Title: Sus scrofa SYNJ1, Synaptojanin-1

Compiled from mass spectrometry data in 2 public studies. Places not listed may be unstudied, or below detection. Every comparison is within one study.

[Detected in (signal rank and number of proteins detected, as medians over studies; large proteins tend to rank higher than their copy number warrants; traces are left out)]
* cerebral cortex	rank 180 of 4600 (1 study)
* caudate nucleus	rank 220 of 5100 (1 study)
* pituitary gland	rank 2900 of 6400 (1 study)